## Arabidopsis thaliana TMN11 – Transmembrane 9 superfamily member 11 [Q9FYQ8]

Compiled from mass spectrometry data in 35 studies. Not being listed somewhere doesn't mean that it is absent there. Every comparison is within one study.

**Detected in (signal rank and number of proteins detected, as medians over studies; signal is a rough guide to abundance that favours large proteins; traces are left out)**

- leaf trichomes [rank 480 of 940 (1 study)]
- shoot [rank 1300 of 4400 (3 studies, 1200 to 1700)]
- root [rank 1600 of 5700 (6 studies, 1000 to 2600)]
- leaf epidermis (Arabidopsis thaliana with Fusarium graminearum) [rank 1300 of 3600 (1 study)]
- seed [rank 2200 of 7800 (1 study)]
- mature pollen [rank 1600 of 3700 (1 study)]
- cultured cells [rank 1600 of 3500 (3 studies, 970 to 2100)]
- leaf epidermis [rank 1700 of 3700 (1 study)]
- cell suspension culture [rank 2200 of 4800 (1 study)]
- seedling [rank 2400 of 4500 (12 studies, middle half 2200 to 3300)]
- leaf [rank 2400 of 3800 (2 studies, 2000 to 2900)]
- whole plant [rank 3600 of 5400 (4 studies, 1200 to 7000)]

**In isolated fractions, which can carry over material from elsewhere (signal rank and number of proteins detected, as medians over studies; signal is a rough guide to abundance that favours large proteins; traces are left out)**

- root, plasma membrane [rank 250 of 4800 (1 study)]
- seed, monosomes [rank 390 of 6300 (1 study)]
- seed, polysomes [rank 640 of 5300 (1 study)]
- inflorescence, nuclei-enriched extract [rank 920 of 3200 (1 study)]

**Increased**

- lincomycin vs untreated, in gun1-102 mutant, in 6-day-old Arabidopsis thaliana gun1-102 mutant seedlings: 1.7x (n=3)
- nitrogen starvation vs control with nitrogen, in atg5 knockout, in Arabidopsis thaliana plants: 1.7x (n=4)
- carbon starvation vs control with carbon, in atg8 nine-gene mutant, in Arabidopsis thaliana plants: 2.3x (n=4)
- nitrogen starvation vs control with nitrogen, in atg8 nine-gene mutant, in Arabidopsis thaliana plants: 2.1x (n=4)

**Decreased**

- imbibed (48 h) vs after-ripened seeds, monosomal fraction, in seeds of Arabidopsis thaliana accession Cvi-0: 2.5x (n=3)
- 24 h white light vs 0 h (etiolated), in whole seedlings of Arabidopsis thaliana Col-0 grown 3 days in the dark: 1.7x (n=3)
- 48 h white light vs 0 h (etiolated), in whole seedlings of Arabidopsis thaliana Col-0 grown 3 days in the dark: 2x (n=3)
- 72 h white light vs 0 h (etiolated), in whole seedlings of Arabidopsis thaliana Col-0 grown 3 days in the dark: 1.8x (n=3)
- 96 h white light vs 0 h (etiolated), in whole seedlings of Arabidopsis thaliana Col-0 grown 3 days in the dark: 2.2x (n=3)
- light-grown vs dark-grown, in Arabidopsis thaliana cell suspension cultures: 1.5x (n=4)

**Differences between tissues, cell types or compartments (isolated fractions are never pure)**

- purified trichomes vs trichome-depleted leaf, in Arabidopsis thaliana: quantified only in Purified trichomes (n=4)